## LOC100805853 (Alpha-L-fucosidase) in Glycine max [A0A0R0FW44]

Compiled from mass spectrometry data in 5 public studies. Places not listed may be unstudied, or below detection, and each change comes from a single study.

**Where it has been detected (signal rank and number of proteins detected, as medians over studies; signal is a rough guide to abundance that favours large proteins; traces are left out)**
- root: rank 1400 of 5500 (1 study)
- radicle: rank 1200 of 3100 (1 study)
- leaf: rank 1300 of 1900 (3 studies, 400 to 1700)

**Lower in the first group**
- first trifoliate leaves of soybean (Williams 82) seedlings grown hydroponically; low phosphate vs high phosphate: 2.1-fold (n=3)
- radicles of germinating soybean seeds; 50 mM CaCl2 vs water: 2.3-fold (n=3)